**Left ventricular proteome in a mouse three-hit HFpEF model compared with chow**

Mice received high-fat diet and L-NAME, with two weeks at 10% oxygen added from week 10. This three-hit model produces left ventricular diastolic dysfunction and right ventricular remodelling, resembling heart failure with preserved ejection fraction. Their left ventricles were compared with those of chow-fed mice kept in normal air.

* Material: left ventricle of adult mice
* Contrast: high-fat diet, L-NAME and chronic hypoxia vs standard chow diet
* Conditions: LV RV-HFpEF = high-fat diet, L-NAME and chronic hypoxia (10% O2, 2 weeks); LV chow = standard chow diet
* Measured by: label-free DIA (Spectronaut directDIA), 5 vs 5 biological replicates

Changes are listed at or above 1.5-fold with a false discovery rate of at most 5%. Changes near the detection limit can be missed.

Of 4897 proteins compared, 143 were higher and 79 lower in “LV RV-HFpEF” than in “LV chow”.

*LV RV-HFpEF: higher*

| Gene name | Accession | Protein name | Factor | Consistent replicates | q |
| --- | --- | --- | --- | --- | --- |
| Hmgcs2 | P54869 | Hydroxymethylglutaryl-CoA synthase, mitochondrial | 8.9× | 5/5 | 0.0009 |
| Saa1 | P05366 | Serum amyloid A-1 protein | 7.6× | 3/3 | 0.04 |
| Lypd8l | Q6YI28 | EP1 | 5.7× | 5/5 | 0.0004 |
| Pdk4 | O70571 | [Pyruvate dehydrogenase (acetyl-transferring)] kinase isozyme 4, mitochondrial | 4× | 5/5 | 0.0004 |
| Prtn3 | Q61096 | Myeloblastin | 3.4× | 5/5 | 0.03 |
| Mt2 | P02798 | Metallothionein-2 | 3.1× | 5/5 | 0.03 |
| Cd44 | P15379 | CD44 antigen | 3.1× | 5/5 | 0.01 |
| Rac2 | Q05144 | Ras-related C3 botulinum toxin substrate 2 | 2.9× | 5/5 | 0.03 |
| Phgdh | Q61753 | D-3-phosphoglycerate dehydrogenase | 2.9× | 5/5 | 0.009 |
| Itih3 | Q61704 | Inter-alpha-trypsin inhibitor heavy chain H3 | 2.9× | 5/5 | 0.001 |
| Ltf | P08071 | Lactotransferrin | 2.8× | 5/5 | 0.03 |
| Mpo | P11247 | Myeloperoxidase | 2.5× | 5/5 | 0.02 |
| Rps4l | Q3V1Z5 | 40S ribosomal protein S4 | 2.4× | 4/4 | 0.01 |
| Btnl9 | Q8BJE2 | Butyrophilin-like protein 9 | 2.4× | 5/5 | 0.0004 |
| Gbp3 | Q61107 | Guanylate-binding protein 3 | 2.4× | 4/4 | 0.04 |
| S100a8 | P27005 | Protein S100-A8 | 2.4× | 5/5 | 0.03 |
| S100a9 | P31725 | Protein S100-A9 | 2.4× | 5/5 | 0.03 |
| Lgals3 | P16110 | Galectin-3 | 2.3× | 5/5 | 0.007 |
| Saa4 | P31532 | Serum amyloid A-4 protein | 2.3× | 5/5 | 0.05 |
| Rnase4 | Q8C7E4 | Ribonuclease 4 | 2.2× | 5/5 | 0.009 |
| C4b | P01029 | Complement C4-B | 2.2× | 5/5 | 0.007 |
| Abca8b | Q8K440 | ABC-type organic anion transporter ABCA8B | 2.2× | 5/5 | 0.05 |
| Lipe | E9Q4M2 | Hormone-sensitive lipase | 2.2× | 5/5 | 0.01 |
| Mgll | O35678 | Monoglyceride lipase | 2.2× | 5/5 | 0.003 |
| Mgst1 | Q91VS7 | Microsomal glutathione S-transferase 1 | 2.1× | 5/5 | 0.0009 |
| H3c2 | P84228 | Histone H3.2 | 2.1× | 5/5 | 0.002 |
| Isg15 | Q64339 | Ubiquitin-like protein ISG15 | 2.1× | 5/5 | 0.03 |
| Pdcd4 | Q61823 | Programmed cell death protein 4 | 2.1× | 5/5 | 0.01 |
| Ngp | O08692 | Neutrophilic granule protein | 2.1× | 5/5 | 0.05 |
| Lipa | Q9Z0M5 | Lysosomal acid lipase/cholesteryl ester hydrolase | 2.1× | 5/5 | 0.01 |
| Fabp5 | Q05816 | Fatty acid-binding protein 5 | 2.1× | 5/5 | 0.0002 |
| Pycr2 | Q922Q4 | Pyrroline-5-carboxylate reductase 2 | 2.1× | 5/5 | 0.0009 |
| Itgam | P05555 | Integrin alpha-M | 2.1× | 5/5 | 0.03 |
| Myl1 | P05977 | Myosin light chain 1/3, skeletal muscle isoform | 2× | 5/5 | 0.002 |
| Lxn | P70202 | Latexin | 2× | 5/5 | 0.004 |
| Snrk | Q8VDU5 | SNF-related serine/threonine-protein kinase | 2× | 5/5 | 0.01 |
| Aldh1a2 | Q62148 | Retinal dehydrogenase 2 | 2× | 5/5 | 0.02 |
| Lgals3bp | Q07797 | Galectin-3-binding protein | 2× | 5/5 | 0.001 |
| Crip1 | P63254 | Cysteine-rich protein 1 | 2× | 5/5 | 0.04 |
| Ifit3 | Q64345 | Interferon-induced protein with tetratricopeptide repeats 3 | 2× | 5/5 | 0.02 |
| Trim47 | Q8C0E3 | E3 ubiquitin-protein ligase TRIM47 | 2× | 5/5 | 0.02 |
| Aox1 | O54754 | Aldehyde oxidase 1 | 2× | 5/5 | 0.01 |
| Prpf3 | Q922U1 | U4/U6 small nuclear ribonucleoprotein Prp3 | 1.9× | 3/3 | 0.03 |
| Itgb2 | P11835 | Integrin beta-2 | 1.9× | 5/5 | 0.01 |
| Cfh | P06909 | Complement factor H | 1.9× | 5/5 | 0.04 |
| Ifi47 | Q61635 | GTP-binding protein | 1.9× | 5/5 | 0.008 |
| Chil3 | O35744 | Chitinase-like protein 3 | 1.9× | 5/5 | 0.05 |
| Kctd12b | Q8C7J6 | Potassium channel tetramerisation domain containing 12b | 1.9× | 5/5 | 0.007 |
| Anxa1 | P10107 | Annexin A1 | 1.9× | 5/5 | 0.01 |
| Ostc | Q78XF5 | Oligosaccharyltransferase complex subunit OSTC | 1.9× | 5/5 | 0.008 |
| Sparc | P07214 | SPARC | 1.9× | 5/5 | 0.04 |
| Coro1a | O89053 | Coronin-1A | 1.9× | 5/5 | 0.002 |
| Itih4 | A6X935 | Inter alpha-trypsin inhibitor, heavy chain 4 | 1.9× | 5/5 | 0.05 |
| Plpp1 | Q61469 | Phospholipid phosphatase 1 | 1.9× | 5/5 | 0.04 |
| Hsd17b11 | Q9EQ06 | Estradiol 17-beta-dehydrogenase 11 | 1.9× | 5/5 | 0.007 |
| Rbp7 | Q9EPC5 | Retinoid-binding protein 7 | 1.9× | 5/5 | 0.02 |
| Arf6 | P62331 | ADP-ribosylation factor 6 | 1.9× | 5/5 | 0.03 |
| Ifitm3 | Q9CQW9 | Interferon-induced transmembrane protein 3 | 1.8× | 5/5 | 0.03 |
| Lsp1 | P19973 | Lymphocyte-specific protein 1 | 1.8× | 5/5 | 0.01 |
| Arid1a | A2BH40 | AT-rich interactive domain-containing protein 1A | 1.8× | 5/5 | 0.004 |
| Ntn1 | O09118 | Netrin-1 | 1.8× | 5/5 | 0.01 |
| Comt | O88587 | Catechol O-methyltransferase | 1.8× | 5/5 | 0.0004 |
| Agpat3 | Q9D517 | 1-acyl-sn-glycerol-3-phosphate acyltransferase gamma | 1.8× | 5/5 | 0.0002 |
| Mmp9 | P41245 | Matrix metalloproteinase-9 | 1.8× | 5/5 | 0.03 |
| Lcp1 | Q61233 | Plastin-2 | 1.8× | 5/5 | 0.001 |
| Myadml2 | Q08AU7 | Myeloid-associated differentiation marker-like protein 2 | 1.8× | 5/5 | 0.04 |
| Lyz2 | P08905 | Lysozyme C-2 | 1.8× | 5/5 | 0.02 |
| Fscn1 | Q61553 | Fascin | 1.8× | 5/5 | 0.0005 |
| Plin5 | Q8BVZ1 | Perilipin-5 | 1.8× | 5/5 | 0.02 |
| Arhgef15 | Q5FWH6 | Rho guanine nucleotide exchange factor 15 | 1.8× | 5/5 | 0.02 |
| Txnip | Q8BG60 | Thioredoxin-interacting protein | 1.8× | 5/5 | 0.01 |
| Lpcat3 | Q91V01 | Lysophospholipid acyltransferase 5 | 1.8× | 5/5 | 0.004 |
| Tgfb1i1 | Q62219 | Transforming growth factor beta-1-induced transcript 1 protein | 1.7× | 5/5 | 0.008 |
| Impa2 | Q91UZ5 | Inositol monophosphatase 2 | 1.7× | 5/5 | 0.009 |
| Fbln1 | Q08879 | Fibulin-1 | 1.7× | 5/5 | 0.02 |
| Acot1 | O55137 | Acyl-coenzyme A thioesterase 1 | 1.7× | 5/5 | 0.001 |
| Hmgb2 | P30681 | High mobility group protein B2 | 1.7× | 5/5 | 0.0004 |
| Fkbp10 | Q61576 | Peptidyl-prolyl cis-trans isomerase FKBP10 | 1.7× | 5/5 | 0.007 |
| Phkg1 | P07934 | Phosphorylase b kinase gamma catalytic chain, skeletal muscle/heart isoform | 1.7× | 5/5 | 0.04 |
| Sparcl1 | P70663 | SPARC-like protein 1 | 1.7× | 5/5 | 0.001 |
| Icam2 | P35330 | Intercellular adhesion molecule 2 | 1.7× | 5/5 | 0.0009 |
| Casp8 | O89110 | Caspase-8 | 1.7× | 5/5 | 0.03 |
| S100a11 | P50543 | Protein S100-A11 | 1.7× | 5/5 | 0.04 |
| Fn1 | A0A087WR50 | Fibronectin | 1.7× | 5/5 | 0.03 |
| Derl1 | Q99J56 | Derlin-1 | 1.7× | 5/5 | 0.02 |
| Ppic | P30412 | Peptidyl-prolyl cis-trans isomerase C | 1.7× | 5/5 | 0.005 |
| Acot2 | Q9QYR9 | Acyl-coenzyme A thioesterase 2, mitochondrial | 1.7× | 5/5 | 0.009 |
| Ambp | Q07456 | Protein AMBP | 1.7× | 5/5 | 0.03 |
| Sdcbp | O08992 | Syntenin-1 | 1.7× | 5/5 | 0.02 |
| H1-1 | P43275 | Histone H1.1 | 1.7× | 5/5 | 0.004 |
| Sod3 | O09164 | Extracellular superoxide dismutase [Cu-Zn] | 1.7× | 5/5 | 0.004 |
| Nudt4 | Q8R2U6 | Diphosphoinositol polyphosphate phosphohydrolase 2 | 1.7× | 5/5 | 0.008 |
| Psmb8 | P28063 | Proteasome subunit beta type-8 | 1.7× | 5/5 | 0.02 |
| Lsm8 | Q6ZWM4 | U6 snRNA-associated Sm-like protein LSm8 | 1.6× | 5/5 | 0.008 |
| Fen1 | P39749 | Flap endonuclease 1 | 1.6× | 5/5 | 0.03 |
| Plbd1 | Q8VCI0 | Phospholipase B-like 1 | 1.6× | 5/5 | 0.004 |
| Rap1b | Q99JI6 | Ras-related protein Rap-1b | 1.6× | 5/5 | 0.01 |
| Brk1 | Q91VR8 | Protein BRICK1 | 1.6× | 5/5 | 0.02 |
| Diaph1 | O08808 | Protein diaphanous homolog 1 | 1.6× | 5/5 | 0.009 |
| Smarcb1 | Q9Z0H3 | SWI/SNF-related matrix-associated actin-dependent regulator of chromatin subfamily B member 1 | 1.6× | 5/5 | 0.04 |
| Nudt7 | Q99P30 | Peroxisomal coenzyme A diphosphatase NUDT7 | 1.6× | 5/5 | 0.005 |
| Abhd5 | Q9DBL9 | 1-acylglycerol-3-phosphate O-acyltransferase ABHD5 | 1.6× | 5/5 | 0.03 |
| Rhob | P62746 | Rho-related GTP-binding protein RhoB | 1.6× | 5/5 | 0.04 |
| Ca8 | P28651 | Carbonic anhydrase-related protein | 1.6× | 5/5 | 0.007 |
| Tpm3-rs7 | D3Z2H9 | Tropomyosin 3, related sequence 7 | 1.6× | 5/5 | 0.02 |
| Cotl1 | Q9CQI6 | Coactosin-like protein | 1.6× | 5/5 | 0.02 |
| Tmod3 | Q9JHJ0 | Tropomodulin-3 | 1.6× | 5/5 | 0.004 |
| Capg | Q99LB4 | Capping actin protein, gelsolin like | 1.6× | 5/5 | 0.03 |
| Acbd5 | Q5XG73 | Acyl-CoA-binding domain-containing protein 5 | 1.6× | 5/5 | 0.03 |
| Flnb | Q80X90 | Filamin-B | 1.6× | 5/5 | 0.001 |
| Fuca2 | Q99KR8 | Plasma alpha-L-fucosidase | 1.6× | 5/5 | 0.03 |
| Icam1 | P13597 | Intercellular adhesion molecule 1 | 1.6× | 5/5 | 0.02 |
| Gnb4 | P29387 | Guanine nucleotide-binding protein subunit beta-4 | 1.5× | 5/5 | 0.02 |
| Ptpn23 | Q6PB44 | Tyrosine-protein phosphatase non-receptor type 23 | 1.5× | 5/5 | 0.03 |
| Hm13 | Q9D8V0 | Signal peptide peptidase | 1.5× | 5/5 | 0.05 |
| Mcam | Q8R2Y2 | Cell surface glycoprotein MUC18 | 1.5× | 5/5 | 0.006 |
| Ptbp1 | P17225 | Polypyrimidine tract-binding protein 1 | 1.5× | 5/5 | 0.006 |
| Mknk1 | O08605 | MAP kinase-interacting serine/threonine-protein kinase 1 | 1.5× | 5/5 | 0.05 |
| Me1 | P06801 | NADP-dependent malic enzyme | 1.5× | 5/5 | 0.03 |
| Myh9 | Q8VDD5 | Myosin-9 | 1.5× | 5/5 | 0.008 |
| Pls1 | Q3V0K9 | Plastin-1 | 1.5× | 5/5 | 0.04 |
| Calu | O35887 | Calumenin | 1.5× | 5/5 | 0.008 |
| Mocs2 | Q9Z224 | Molybdopterin synthase sulfur carrier subunit | 1.5× | 5/5 | 0.008 |
| Pnp | P23492 | Purine nucleoside phosphorylase | 1.5× | 5/5 | 0.03 |
| S100a10 | P08207 | Protein S100-A10 | 1.5× | 5/5 | 0.01 |
| Gsta2 | P10648 | Glutathione S-transferase A2 | 1.5× | 5/5 | 0.03 |
| Cbx5 | Q61686 | Chromobox protein homolog 5 | 1.5× | 5/5 | 0.03 |
| Septin8 | Q8CHH9 | Septin-8 | 1.5× | 5/5 | 0.004 |
| Phka1 | P18826 | Phosphorylase b kinase regulatory subunit alpha, skeletal muscle isoform | 1.5× | 5/5 | 0.02 |
| Iqgap1 | Q9JKF1 | Ras GTPase-activating-like protein IQGAP1 | 1.5× | 5/5 | 0.01 |
| Fas | P25446 | Tumor necrosis factor receptor superfamily member 6 | 1.5× | 5/5 | 0.03 |
| Gimap4 | Q99JY3 | GTPase IMAP family member 4 | 1.5× | 5/5 | 0.001 |
| Ndrg1 | Q62433 | Protein NDRG1 | 1.5× | 5/5 | 0.02 |
| Lpp | Q8BFW7 | Lipoma-preferred partner homolog | 1.5× | 5/5 | 0.03 |
| Arhgdib | Q61599 | Rho GDP-dissociation inhibitor 2 | 1.5× | 5/5 | 0.008 |
| Cmpk2 | Q3U5Q7 | UMP-CMP kinase 2, mitochondrial | 1.5× | 5/5 | 0.01 |
| Pigt | Q8BXQ2 | GPI-anchor transamidase component PIGT | 1.5× | 5/5 | 0.002 |
| Ctsh | P49935 | Pro-cathepsin H | 1.5× | 5/5 | 0.04 |
| Cap1 | P40124 | Adenylyl cyclase-associated protein 1 | 1.5× | 5/5 | 0.006 |
| Clu | Q06890 | Clusterin | 1.5× | 5/5 | 0.04 |
| Pfkp | Q9WUA3 | ATP-dependent 6-phosphofructokinase, platelet type | 1.5× | 5/5 | 0.008 |
| Cyp4b1 | Q64462 | Cytochrome P450 4B1 | 1.5× | 5/5 | 0.02 |
| Acox1 | Q9R0H0 | Peroxisomal acyl-coenzyme A oxidase 1 | 1.5× | 5/5 | 0.01 |

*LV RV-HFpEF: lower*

| Gene name | Accession | Protein | Factor | Consistent replicates | q |
| --- | --- | --- | --- | --- | --- |
| Aldob | Q91Y97 | Fructose-bisphosphate aldolase B | 3.9× | 5/5 | 0.002 |
| Abat | P61922 | 4-aminobutyrate aminotransferase, mitochondrial | 3.4× | 5/5 | 0.002 |
| Gcat | O88986 | 2-amino-3-ketobutyrate coenzyme A ligase, mitochondrial | 2.8× | 5/5 | 0.0004 |
| Ociad2 | Q9D8W7 | OCIA domain-containing protein 2 | 2.4× | 5/5 | 0.009 |
| Uqcc5 | Q8C1Q6 | Ubiquinol-cytochrome c reductase complex assembly factor 5 | 2.3× | 5/5 | 0.008 |
| Ogdhl | B2RXT3 | oxoglutarate dehydrogenase (succinyl-transferring) | 2.3× | 5/5 | 0.0002 |
| Gpsm1 | Q6IR34 | G-protein-signaling modulator 1 | 2.2× | 5/5 | 0.0004 |
| Inmt | P40936 | Indolethylamine N-methyltransferase | 2.1× | 5/5 | 0.001 |
| Lsm2 | O35900 | U6 snRNA-associated Sm-like protein LSm2 | 2.1× | 5/5 | 0.04 |
| Tomm20 | Q9DCC8 | Mitochondrial import receptor subunit TOM20 homolog | 2.1× | 5/5 | 0.0004 |
| Gnb3 | Q61011 | Guanine nucleotide-binding protein G(I)/G(S)/G(T) subunit beta-3 | 2.1× | 5/5 | 0.01 |
| Coq4 | Q8BGB8 | Ubiquinone biosynthesis protein COQ4 homolog, mitochondrial | 2× | 5/5 | 0.001 |
| Sdhd | Q9CXV1 | Succinate dehydrogenase [ubiquinone] cytochrome b small subunit, mitochondrial | 2× | 5/5 | 0.01 |
| Aqp7 | O54794 | Aquaporin-7 | 2× | 3/3 | 0.03 |
| Smim26 | Q3V460 | Gene model 561, (NCBI) | 2× | 5/5 | 0.01 |
| Rab6b | P61294 | Ras-related protein Rab-6B | 2× | 5/5 | 0.03 |
| Abhd11 | Q8K4F5 | sn-1-specific diacylglycerol lipase ABHD11 | 1.9× | 5/5 | 0.003 |
| Atp5po | Q9DB20 | ATP synthase peripheral stalk subunit OSCP, mitochondrial | 1.9× | 5/5 | 0.003 |
| Alpl | P09242 | Alkaline phosphatase, tissue-nonspecific isozyme | 1.9× | 5/5 | 0.0004 |
| Mto1 | Q923Z3 | 5-taurinomethyluridine-[tRNA] synthase subunit MTO1, mitochondrial | 1.9× | 5/5 | 0.02 |
| Gtpbp3 | Q923K4 | 5-taurinomethyluridine-[tRNA] synthase subunit GTPB3, mitochondrial | 1.9× | 4/5 | 0.04 |
| Aqp1 | Q02013 | Aquaporin-1 | 1.8× | 5/5 | 0.001 |
| Hebp1 | Q9R257 | Heme-binding protein 1 | 1.8× | 5/5 | 0.006 |
| Cuedc2 | Q9CXX9 | CUE domain-containing protein 2 | 1.8× | 5/5 | 0.03 |
| Zbed5 | B2RPU8 | SCAN domain containing 3 | 1.8× | 5/5 | 0.0004 |
| Tmem35a | Q9D328 | Novel acetylcholine receptor chaperone | 1.8× | 5/5 | 0.01 |
| Ccdc43 | Q9CR29 | Coiled-coil domain-containing protein 43 | 1.8× | 5/5 | 0.03 |
| Rab24 | P35290 | Ras-related protein Rab-24 | 1.8× | 5/5 | 0.002 |
| Sirt3 | Q8R104 | NAD-dependent protein deacetylase sirtuin-3 | 1.8× | 5/5 | 0.0007 |
| Naa35 | Q6PHQ8 | N-alpha-acetyltransferase 35, NatC auxiliary subunit | 1.7× | 5/5 | 0.02 |
| Pcx | E9QPD7 | Pyruvate carboxylase | 1.7× | 5/5 | 0.0004 |
| Mtnd5 | P03921 | NADH-ubiquinone oxidoreductase chain 5 | 1.7× | 5/5 | 0.02 |
| Ubxn6 | Q99PL6 | UBX domain-containing protein 6 | 1.7× | 5/5 | 0.02 |
| Bckdha | Q3U3J1 | 2-oxoisovalerate dehydrogenase subunit alpha | 1.7× | 5/5 | 0.0005 |
| Mrpl48 | A0A140LHT6 | Mitochondrial ribosomal protein L48 | 1.7× | 5/5 | 0.004 |
| Mcat | Q8R3F5 | Malonyl-CoA-acyl carrier protein transacylase, mitochondrial | 1.7× | 5/5 | 0.001 |
| Sqor | Q9R112 | Sulfide:quinone oxidoreductase, mitochondrial | 1.7× | 5/5 | 0.0004 |
| Echdc2 | Q3TLP5 | Enoyl-CoA hydratase domain-containing protein 2, mitochondrial | 1.7× | 5/5 | 0.006 |
| Pde1c | Q64338 | Dual specificity calcium/calmodulin-dependent 3',5'-cyclic nucleotide phosphodiesterase 1C | 1.7× | 5/5 | 0.01 |
| Coq10a | A0A1W2P7G5 | Coenzyme Q10A | 1.7× | 5/5 | 0.0004 |
| Etfrf1 | Q91V16 | Electron transfer flavoprotein regulatory factor 1 | 1.7× | 5/5 | 0.002 |
| Hars2 | Q99KK9 | Histidine--tRNA ligase, mitochondrial | 1.7× | 5/5 | 0.008 |
| Prkca | Q4VA93 | Protein kinase C | 1.6× | 5/5 | 0.02 |
| Chchd10 | Q7TNL9 | Coiled-coil-helix-coiled-coil-helix domain containing 10 | 1.6× | 5/5 | 0.008 |
| Ldhd | Q7TNG8 | Probable D-lactate dehydrogenase, mitochondrial | 1.6× | 5/5 | 0.002 |
| Kyat3 | Q71RI9 | Kynurenine--oxoglutarate transaminase 3 | 1.6× | 5/5 | 0.002 |
| Mtfmt | Q9D799 | Methionyl-tRNA formyltransferase, mitochondrial | 1.6× | 5/5 | 0.02 |
| Fis1 | Q9CQ92 | Mitochondrial fission 1 protein | 1.6× | 5/5 | 0.03 |
| Ivd | Q9JHI5 | Isovaleryl-CoA dehydrogenase, mitochondrial | 1.6× | 5/5 | 0.004 |
| Tmlhe | Q91ZE0 | Trimethyllysine dioxygenase, mitochondrial | 1.6× | 5/5 | 0.0009 |
| Oat | P29758 | Ornithine aminotransferase, mitochondrial | 1.6× | 5/5 | 0.002 |
| Hsd17b10 | Q99N15 | 17beta-hydroxysteroid dehydrogenase type 10/short chain L-3-hydroxyacyl-CoA dehydrogenase | 1.6× | 5/5 | 0.002 |
| Slc9a6 | A1L3P4 | Sodium/hydrogen exchanger 6 | 1.6× | 5/5 | 0.004 |
| Acy3 | Q91XE4 | N-acyl-aromatic-L-amino acid amidohydrolase (carboxylate-forming) | 1.6× | 5/5 | 0.003 |
| Pfkfb2 | A0A087WRG0 | 6-phosphofructo-2-kinase/fructose-2,6-bisphosphatase 2 | 1.6× | 5/5 | 0.007 |
| Epb41l3 | Q9WV92 | Band 4.1-like protein 3 | 1.6× | 5/5 | 0.02 |
| Gpd2 | Q64521 | Glycerol-3-phosphate dehydrogenase, mitochondrial | 1.6× | 5/5 | 0.0004 |
| Gcdh | Q60759 | Glutaryl-CoA dehydrogenase, mitochondrial | 1.6× | 5/5 | 0.003 |
| Meak7 | Q8K0P3 | MTOR-associated protein MEAK7 | 1.6× | 5/5 | 0.03 |
| Acadsb | Q9DBL1 | Short/branched chain specific acyl-CoA dehydrogenase, mitochondrial | 1.6× | 5/5 | 0.008 |
| Foxred1 | Q3TQB2 | FAD-dependent oxidoreductase domain-containing protein 1 | 1.6× | 5/5 | 0.01 |
| Gca | Q8VC88 | Grancalcin | 1.6× | 5/5 | 0.004 |
| Pter | Q60866 | N-acetyltaurine hydrolase | 1.6× | 5/5 | 0.003 |
| Lifr | P42703 | Leukemia inhibitory factor receptor | 1.6× | 5/5 | 0.03 |
| Mtco1 | P00397 | Cytochrome c oxidase subunit 1 | 1.5× | 5/5 | 0.01 |
| Mtco2 | P00405 | Cytochrome c oxidase subunit 2 | 1.5× | 5/5 | 0.02 |
| Ivns1abp | Q920Q8 | Influenza virus NS1A-binding protein homolog | 1.5× | 5/5 | 0.03 |
| Pdp2 | Q504M2 | [Pyruvate dehydrogenase [acetyl-transferring]]-phosphatase 2, mitochondrial | 1.5× | 5/5 | 0.02 |
| Pycard | Q9EPB4 | Apoptosis-associated speck-like protein containing a CARD | 1.5× | 5/5 | 0.004 |
| Dhodh | O35435 | Dihydroorotate dehydrogenase (quinone), mitochondrial | 1.5× | 5/5 | 0.002 |
| Slc20a2 | Q80UP8 | Sodium-dependent phosphate transporter 2 | 1.5× | 5/5 | 0.01 |
| Dbt | P53395 | Lipoamide acyltransferase component of branched-chain alpha-keto acid dehydrogenase complex, mitochondrial | 1.5× | 5/5 | 0.003 |
| Coq9 | Q8K1Z0 | Ubiquinone biosynthesis protein COQ9, mitochondrial | 1.5× | 5/5 | 0.03 |
| Tha1 | Q6XPS7 | L-threonine aldolase | 1.5× | 5/5 | 0.001 |
| Thnsl2 | Q80W22 | Threonine synthase-like 2 | 1.5× | 5/5 | 0.03 |
| Atp5mk | Q78IK2 | ATP synthase F(0) complex subunit k, mitochondrial | 1.5× | 5/5 | 0.009 |
| Cdc37l1 | Q9CZP7 | Hsp90 co-chaperone Cdc37-like 1 | 1.5× | 5/5 | 0.004 |
| Cxadr | P97792 | Coxsackievirus and adenovirus receptor homolog | 1.5× | 5/5 | 0.009 |
| Cbr4 | Q91VT4 | 3-oxoacyl-[acyl-carrier-protein] reductase | 1.5× | 5/5 | 0.007 |

Enzymes of fatty acid and ketone handling (Hmgcs2, Pdk4, Lipe, Mgll) rise, as do several proteins of neutrophils and other myeloid cells (myeloperoxidase, myeloblastin, lactotransferrin, S100a8, S100a9, Cd44, Rac2). Circulating proteins also increase: serum amyloid A, Itih3 and liver-made major urinary proteins. Part of the signal may therefore reflect blood and leukocytes in the tissue. Several mitochondrial proteins, such as Sdhd, Tomm20 and Atp5po, are lower.